## Oxct1 – Succinyl-CoA:3-ketoacid coenzyme A transferase 1, mitochondrial in Mus musculus (entries 1 to 280 of 561)

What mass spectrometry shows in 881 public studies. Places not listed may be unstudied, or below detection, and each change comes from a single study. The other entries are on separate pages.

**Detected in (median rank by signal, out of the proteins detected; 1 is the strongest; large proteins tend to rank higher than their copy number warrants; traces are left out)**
- kidney tubules — rank 57 of 6100 (2 studies, 48 to 66)
- Purkinje cells — rank 46 of 2600 (1 study)
- lymph node fibroblastic reticular cells — rank 56 of 2800 (1 study)
- mixed forebrain culture — rank 62 of 3300 (1 study)
- heart infarct border zone — rank 59 of 2900 (1 study)
- cultured hippocampal neurons — rank 76 of 4400 (1 study)
- muscle-tendon junction — rank 75 of 3400 (1 study)
- kidney — rank 88 of 4600 (29 studies, middle half 56 to 140)
- left ventricle — rank 92 of 4600 (7 studies, 23 to 200)
- primary neurons — rank 98 of 5000 (2 studies, 89 to 110)
- stomach — rank 120 of 7700 (3 studies, 85 to 480)
- diaphragm — rank 120 of 6100 (1 study)
- prefrontal cortex — rank 120 of 5600 (4 studies, 110 to 210)
- cortical cultures — rank 100 of 4200 (1 study)
- cortical neurons (Mus musculus with West Nile virus) — rank 110 of 4800 (1 study)
- left atrium — rank 120 of 5300 (2 studies, 100 to 140)
- forebrain excitatory neurons — rank 110 of 4700 (1 study)
- cortical cultures (Mus musculus with Human alphaherpesvirus 1) — rank 100 of 4100 (1 study)
- Y1 cells — rank 96 of 3400 (1 study)
- cortical neurons — rank 120 of 4900 (9 studies, middle half 84 to 130)
- right ventricle — rank 120 of 4800 (4 studies, 80 to 200)
- cancer-associated fibroblasts — rank 130 of 5500 (1 study)
- heart left ventricle — rank 91 of 2500 (8 studies, middle half 69 to 120)
- kidney (Mus musculus with Mouse kidney parvovirus) — rank 83 of 2100 (1 study)
- right atrium — rank 140 of 5500 (2 studies, 81 to 200)
- hippocampal neurons — rank 160 of 7300 (2 studies, 120 to 200)
- submandibular gland — rank 130 of 3900 (1 study)
- gastric epithelial cells — rank 140 of 4400 (1 study)
- cardiomyocytes — rank 89 of 1600 (4 studies, 55 to 120)
- heart — rank 130 of 3300 (40 studies, middle half 100 to 160)
- cortico-hippocampal neurons — rank 140 of 3800 (1 study)
- Pfa1 cells — rank 150 of 4100 (1 study)
- brainstem — rank 140 of 3300 (1 study)
- hippocampal slice culture — rank 100 of 1800 (1 study)
- B16 cells — rank 190 of 5600 (1 study)
- corpus callosum — rank 200 of 5100 (2 studies, 130 to 270)
- bone marrow-derived dendritic cells (Mus musculus with Murine coronavirus) — rank 140 of 2600 (1 study)
- thoracic aorta — rank 190 of 4400 (2 studies, 170 to 200)
- muscle — rank 170 of 3500 (3 studies, 150 to 180)
- orthotopic ovarian tumor — rank 87 of 930 (1 study)
- striatum — rank 210 of 4700 (11 studies, middle half 170 to 290)
- gonadal adipose tissue — rank 250 of 6400 (1 study)
- kidney cortex — rank 130 of 1700 (2 studies, 51 to 210)
- cerebral cortex — rank 210 of 4400 (16 studies, middle half 190 to 240)
- Hoxb8-FL cells — rank 160 of 2600 (1 study)
- ventral tegmental area — rank 180 of 3200 (1 study)
- brain — rank 220 of 4300 (47 studies, middle half 170 to 300)
- microglia — rank 260 of 5600 (10 studies, middle half 220 to 320)
- hematopoietic progenitor cells — rank 280 of 6600 (1 study)
- large intestine — rank 300 of 7300 (1 study)
- forebrain — rank 240 of 4700 (2 studies, 230 to 260)
- IMG microglial cells — rank 320 of 7700 (2 studies, 190 to 440)
- visceral adipose tissue — rank 290 of 6300 (2 studies, 260 to 320)
- cortical astrocytes — rank 220 of 3900 (2 studies, 110 to 340)
- lung fibroblasts — rank 300 of 7100 (1 study)
- neural stem cells — rank 230 of 4000 (3 studies, 93 to 810)
- thalamus — rank 260 of 5200 (2 studies, 220 to 300)
- soleus muscle — rank 220 of 3500 (8 studies, middle half 140 to 270)
- MIN6 cells — rank 280 of 5600 (2 studies, 260 to 290)
- Neuro-2a cells — rank 270 of 5200 (4 studies, 140 to 350)
- hippocampus — rank 240 of 4100 (49 studies, middle half 200 to 340)
- cerebellum — rank 220 of 3500 (12 studies, middle half 210 to 300)
- motor cortex — rank 170 of 2100 (1 study)
- BV-2 cells — rank 300 of 6000 (5 studies, 270 to 860)
- glomeruli — rank 380 of 9700 (1 study)
- skeletal muscle fibers — rank 160 of 1700 (2 studies, 72 to 240)
- preosteoclasts — rank 300 of 5600 (1 study)
- superior mesenteric artery — rank 200 of 2400 (1 study)
- brown adipose tissue — rank 260 of 3800 (12 studies, middle half 210 to 300)
- medial prefrontal cortex — rank 200 of 2400 (1 study)
- osteoclasts — rank 240 of 3400 (1 study)
- splenic red pulp macrophages — rank 330 of 6400 (1 study)
- frontal cortex — rank 280 of 4200 (3 studies, 230 to 310)
- EpH4 cells — rank 180 of 1800 (1 study)
- cortex — rank 250 of 3400 (4 studies, 200 to 390)
- rectus femoris muscle — rank 220 of 2700 (1 study)
- cardiac endothelial cells — rank 200 of 2100 (1 study)
- NIH-3T3 cells — rank 280 of 4100 (10 studies, middle half 250 to 360)
- KPK cells — rank 260 of 3700 (1 study)
- aortic root — rank 220 of 2400 (1 study)
- lung tumor — rank 310 of 5000 (2 studies, 200 to 410)
- ML-1 cells — rank 360 of 7000 (1 study)
- KP-1 cells — rank 270 of 3600 (1 study)
- pulmonary artery smooth muscle cells — rank 210 of 2200 (1 study)
- dorsal root ganglion — rank 400 of 7900 (3 studies, 290 to 510)
- C2C12 cells — rank 360 of 6100 (2 studies, 310 to 410)
- skeletal muscle — rank 260 of 3200 (17 studies, middle half 160 to 450)
- J774A.1 cells — rank 370 of 5900 (1 study)
- brain endothelial cells — rank 320 of 4300 (5 studies, 130 to 440)
- sublingual gland — rank 300 of 3900 (1 study)
- small intestine — rank 350 of 5200 (3 studies, 230 to 740)
- cortical GFP-negative cells — rank 310 of 3900 (2 studies, 200 to 420)
- kidney medullary cells — rank 320 of 4200 (1 study)
- fibroblasts — rank 400 of 6400 (2 studies, 390 to 400)
- olfactory bulb — rank 300 of 3600 (3 studies, 72 to 350)
- epididymal white adipose tissue — rank 350 of 4800 (5 studies, 130 to 600)
- embryo head — rank 440 of 7400 (1 study)
- subcutaneous adipose tissue — rank 400 of 6200 (2 studies, 330 to 470)
- macrophages — rank 380 of 5500 (2 studies, 290 to 470)
- type II pneumocytes — rank 210 of 1600 (1 study)
- neural retina — rank 420 of 6200 (2 studies, 280 to 550)
- aortic arch — rank 220 of 1700 (3 studies, 170 to 320)
- embryonic cerebral cortex — rank 420 of 6200 (2 studies, 300 to 540)
- spermatocytes — rank 450 of 7000 (1 study)
- extensor digitorum longus muscle — rank 320 of 3400 (2 studies, 200 to 440)
- small intestine epithelium — rank 360 of 4200 (2 studies, 210 to 510)
- colon epithelium (Mus musculus with Citrobacter rodentium) — rank 440 of 6300 (1 study)
- bone marrow-derived dendritic cells — rank 300 of 2900 (2 studies, 130 to 480)
- spinal cord stem cell cultures — rank 400 of 4900 (1 study)
- triceps brachii muscle — rank 250 of 2000 (1 study)
- distal colon — rank 440 of 6000 (1 study)
- tenocytes — rank 460 of 6200 (1 study)
- MutuDC cells — rank 470 of 6400 (1 study)
- activated splenocytes — rank 410 of 5000 (1 study)
- bone marrow-derived macrophages — rank 350 of 3600 (13 studies, middle half 320 to 550)
- TtT/GF cells — rank 260 of 2000 (1 study)
- LM3 cells — rank 450 of 5800 (1 study)
- intestinal epithelial cells — rank 510 of 7300 (1 study)
- kidney glomerulus — rank 560 of 8800 (1 study)
- BMA3.1A7 cells — rank 450 of 5500 (1 study)
- aorta — rank 320 of 2800 (6 studies, 110 to 520)
- sperm — rank 400 of 4200 (3 studies, 350 to 480)
- Hoxb8-derived macrophages — rank 440 of 5100 (2 studies, 290 to 600)
- circle of Willis — rank 400 of 4000 (1 study)
- plantaris muscle — rank 110 of 300 (1 study)
- RAW264.7 cells — rank 400 of 3800 (6 studies, 180 to 930)
- lymph node T cells — rank 540 of 7000 (1 study)
- alveolar type 2 cells — rank 400 of 3700 (1 study)
- GT1-7 cells — rank 400 of 3700 (1 study)
- gonadal white adipocytes — rank 580 of 7600 (1 study)
- colon epithelial cells — rank 450 of 4700 (5 studies, 200 to 710)
- C2C12 myoblasts — rank 280 of 1700 (1 study)
- nucleus accumbens — rank 270 of 1700 (4 studies, 160 to 350)
- cultured microglia — rank 560 of 7000 (1 study)
- glomerulus — rank 430 of 4200 (5 studies, 120 to 660)
- CLU177 cells — rank 430 of 4100 (1 study)
- spinal cord neural stem cells — rank 500 of 5400 (1 study)
- suprachiasmatic nucleus — rank 260 of 1500 (1 study)
- immortalized bone marrow-derived macrophages — rank 460 of 4400 (5 studies, 180 to 2200)
- B cells — rank 540 of 6000 (3 studies, 210 to 1400)
- paw skin — rank 580 of 6900 (2 studies, 540 to 610)
- LLC cells — rank 520 of 5500 (1 study)
- CD4+ T cells — rank 570 of 6600 (8 studies, middle half 430 to 780)
- NCU10K cells — rank 430 of 3600 (1 study)
- hypothalamus — rank 450 of 3900 (9 studies, middle half 400 to 530)
- adipose tissue — rank 580 of 6500 (1 study)
- Pfa1 embryonic fibroblasts — rank 320 of 1900 (1 study)
- dentate gyrus — rank 450 of 3800 (2 studies, 150 to 760)
- intestinal organoids — rank 500 of 4600 (3 studies, 360 to 880)
- B16-F10 cells — rank 640 of 7400 (1 study)
- embryonic heart ventricle — rank 170 of 500 (1 study)
- proximal colon — rank 600 of 5900 (1 study)
- cortical thymic epithelial cells — rank 420 of 2900 (1 study)
- gastrocnemius muscle — rank 400 of 2700 (7 studies, 210 to 460)
- NSC-34 cells — rank 620 of 6300 (1 study)
- spinal cord macrophages — rank 720 of 8400 (1 study)
- subcutaneous white adipose tissue — rank 620 of 6100 (3 studies, 240 to 890)
- caudate putamen — rank 300 of 1500 (1 study)
- cardiac outflow tract — rank 630 of 6200 (1 study)
- gonadal white adipose tissue — rank 260 of 1000 (1 study)
- hepatoma cells — rank 740 of 8600 (1 study)
- lacrimal gland — rank 300 of 1500 (1 study)
- quadriceps muscle — rank 450 of 3100 (3 studies, 180 to 670)
- preMegE bone marrow progenitors — rank 520 of 4200 (1 study)
- spinal cord — rank 470 of 3300 (6 studies, 160 to 560)
- hematopoietic stem cells — rank 580 of 5100 (2 studies, 490 to 680)
- embryonic fibroblasts — rank 580 of 4800 (26 studies, middle half 370 to 780)
- MEF cells — rank 610 of 5100 (1 study)
- forepaw — rank 500 of 3500 (1 study)
- mIMCD-3 cells — rank 610 of 5100 (2 studies, 510 to 700)
- bone marrow inflammatory monocytes — rank 700 of 6700 (1 study)
- MPC3 cells — rank 430 of 2500 (1 study)
- hippocampal CA pyramidal cell layer — rank 530 of 3800 (1 study)
- somatosensory cortex — rank 140 of 250 (1 study)
- back skin — rank 530 of 3600 (1 study)
- Ba/F3 cells — rank 620 of 4900 (3 studies, 400 to 1000)
- flexor digitorum brevis muscle — rank 360 of 1700 (1 study)
- ventral mesencephalon — rank 340 of 1500 (1 study)
- skin — rank 460 of 2600 (4 studies, 130 to 580)
- back skin dermis — rank 390 of 1900 (1 study)
- CT26 cells — rank 410 of 2100 (1 study)
- carotid artery — rank 160 of 300 (1 study)
- podocytes — rank 680 of 5500 (2 studies, 410 to 950)
- T-cell blasts — rank 600 of 4100 (1 study)
- N9 microglia — rank 740 of 6300 (1 study)
- lineage-negative bone marrow cells — rank 590 of 4000 (1 study)
- cortical projection neurons — rank 360 of 1400 (1 study)
- mesangial cells — rank 560 of 3500 (1 study)
- preCFU-E bone marrow progenitors — rank 630 of 4400 (1 study)
- neuroblastoma tumor — rank 870 of 8200 (2 studies, 630 to 1100)
- skin fibroblasts — rank 700 of 5400 (1 study)
- medial forebrain bundle — rank 370 of 1500 (1 study)
- 3T3-L1 adipocytes — rank 520 of 3000 (1 study)
- astrocytes — rank 800 of 6800 (2 studies, 150 to 1400)
- Th2 cells — rank 820 of 7200 (2 studies, 430 to 1200)
- colon enterocytes — rank 380 of 1500 (1 study)
- tibialis anterior muscle — rank 430 of 1900 (4 studies, 220 to 540)
- dentate gyrus granule cell layer — rank 600 of 3700 (1 study)
- lung adenocarcinoma cells — rank 730 of 5500 (1 study)
- somites — rank 860 of 7500 (1 study)
- pancreatic cancer organoids — rank 710 of 5100 (1 study)
- retina — rank 550 of 3100 (15 studies, middle half 340 to 690)
- iKras PDAC cells — rank 710 of 5100 (1 study)
- anterior presomitic mesoderm — rank 870 of 7500 (1 study)
- spleen — rank 840 of 7000 (10 studies, middle half 730 to 1400)
- intestine — rank 790 of 6000 (4 studies, 710 to 2500)
- middle cerebral artery — rank 330 of 1100 (1 study)
- RIL-175 cells — rank 440 of 1900 (1 study)
- ovary — rank 850 of 6900 (2 studies, 790 to 920)
- dorsal root ganglion macrophages — rank 440 of 1900 (1 study)
- LSK hematopoietic stem and progenitor cells — rank 400 of 1500 (1 study)
- CD8+ T cells — rank 830 of 6500 (15 studies, middle half 580 to 970)
- T cells — rank 740 of 5100 (4 studies, 560 to 1700)
- sciatic nerve — rank 840 of 6400 (5 studies, 240 to 1100)
- cerebral microvessels — rank 500 of 2300 (1 study)
- RAW264.7 cells (Mus musculus with Streptococcus suis) — rank 560 of 2800 (1 study)
- abscess interface (Mus musculus with Staphylococcus aureus) — rank 500 of 2200 (1 study)
- mini-oocytes — rank 830 of 6000 (1 study)
- cecum — rank 700 of 4200 (1 study)
- neocortex — rank 790 of 5100 (1 study)
- colon tuft cells — rank 320 of 830 (1 study)
- calvarial osteoblasts — rank 770 of 4800 (1 study)
- bEnd.3 cells — rank 810 of 5300 (2 studies, 690 to 930)
- pancreatic beta cells — rank 580 of 2700 (2 studies, 330 to 830)
- Hepa 1-6 cells — rank 870 of 6100 (2 studies, 810 to 930)
- posterior presomitic mesoderm — rank 950 of 7400 (1 study)
- lung — rank 790 of 5000 (21 studies, middle half 480 to 1000)
- pancreatic islets — rank 870 of 5700 (6 studies, 240 to 1400)
- inhibitory forebrain neurons — rank 700 of 3800 (1 study)
- small cell lung cancer cells — rank 880 of 5700 (1 study)
- colon — rank 680 of 3400 (11 studies, middle half 580 to 710)
- ear dermis — rank 510 of 2000 (1 study)
- blood progenitor cells — rank 1100 of 8300 (1 study)
- colon absorptive progenitor cells — rank 490 of 1600 (1 study)
- small mesenteric artery — rank 400 of 1100 (1 study)
- bone marrow-derived macrophages (Mus musculus with Mycobacterium avium) — rank 570 of 2100 (1 study)
- granulosa cells — rank 700 of 3200 (1 study)
- colon crypt stem cells — rank 500 of 1600 (1 study)
- jejunum — rank 930 of 5400 (3 studies, 570 to 1900)
- naive CD8+ T cells — rank 870 of 4700 (2 studies, 800 to 940)
- bone marrow — rank 850 of 4400 (4 studies, 620 to 1400)
- C2C12 myotubes — rank 780 of 3700 (4 studies, 640 to 1000)
- pancreatic cancer cells — rank 1100 of 7100 (1 study)
- thymus — rank 1100 of 7800 (3 studies, 750 to 1700)
- alveolar macrophages — rank 830 of 4000 (1 study)
- immortalized macrophages — rank 770 of 3400 (2 studies, 590 to 950)
- kidney abscess (Mus musculus with Staphylococcus aureus) — rank 600 of 2100 (1 study)
- cochlea — rank 470 of 1300 (1 study)
- cecal submucosal edema — rank 600 of 2100 (1 study)
- activated T cells — rank 630 of 2300 (1 study)
- colon secretory progenitor cells — rank 450 of 1100 (1 study)
- saliva — rank 700 of 2700 (1 study)
- natural killer cells — rank 900 of 4600 (2 studies, 520 to 1300)
- cytotoxic T cells — rank 1100 of 6600 (5 studies, 1000 to 1200)
- induced regulatory T cells — rank 820 of 3800 (1 study)
- cerebrospinal fluid — rank 480 of 1300 (2 studies, 170 to 800)
- leukemia stem cells — rank 1100 of 6100 (2 studies, 740 to 1400)
- pre-B cells — rank 750 of 3000 (2 studies, 610 to 890)
- peritoneal mast cells — rank 940 of 4700 (1 study)
- MII oocytes — rank 1000 of 5200 (3 studies, 990 to 1600)
- cornea — rank 440 of 1000 (2 studies, 300 to 580)
- bone marrow pro/pre-B cells — rank 910 of 4200 (1 study)
- naive CD4+ T cells — rank 830 of 3500 (4 studies, 420 to 1300)
- ileum — rank 560 of 1600 (3 studies, 550 to 710)
- midbrain — rank 1100 of 5100 (1 study)
- tendon — rank 800 of 3000 (2 studies, 97 to 1500)
- renal proximal tubule cells — rank 670 of 2000 (1 study)
- spleen B cells — rank 1200 of 5900 (2 studies, 1100 to 1300)
- 8-cell embryo — rank 960 of 3900 (2 studies, 950 to 980)
- lung tumor-derived cells — rank 670 of 1800 (1 study)
- pancreas — rank 1100 of 4800 (4 studies, 550 to 1100)
- glomerular endothelial cells — rank 1000 of 4000 (1 study)
- bone marrow monocytes — rank 1000 of 4100 (1 study)
- spleen T cells — rank 920 of 3300 (1 study)
- pericytes — rank 1100 of 5000 (1 study)
- late 2-cell embryo — rank 1200 of 5200 (2 studies, 1100 to 1200)
- 4-cell embryo — rank 960 of 3600 (2 studies, 960 to 970)
- ileum (Mus musculus with Schistosoma mansoni) — rank 530 of 1100 (1 study)
- muscle stem cells — rank 1300 of 5900 (2 studies, 630 to 1900)
- late 1-cell embryo — rank 1200 of 5200 (2 studies, 1100 to 1300)